# Hook microtubule tethering protein 3 (HOOK3) in Macaca fascicularis [A0A2K5V974]

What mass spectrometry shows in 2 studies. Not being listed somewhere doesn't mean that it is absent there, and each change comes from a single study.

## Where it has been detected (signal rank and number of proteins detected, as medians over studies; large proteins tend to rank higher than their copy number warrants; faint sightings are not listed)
- spinal cord  #1400 of 5200 (1 study)
- cerebral cortex  #1500 of 5300 (1 study)
- liver  #2300 of 4300 (1 study)